== Saccharomyces cerevisiae Pre-mRNA-splicing factor URN1 (URN1) ==

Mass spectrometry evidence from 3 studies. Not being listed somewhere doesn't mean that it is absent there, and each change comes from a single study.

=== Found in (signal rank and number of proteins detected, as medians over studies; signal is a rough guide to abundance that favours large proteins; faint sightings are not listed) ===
- cultured cells | #2500 of 3900 (1 study)

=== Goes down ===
- 46 °C for 30 min vs 25 °C [soluble fraction of Saccharomyces cerevisiae cultures]: quantified only in 25 °C (n=3)

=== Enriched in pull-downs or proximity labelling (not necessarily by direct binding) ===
- FLAG-tagged Jlp2 pull-down vs HA-tagged Jlp2 control [anti-FLAG pull-downs from Saccharomyces cerevisiae cells]: 8.4× (n=4)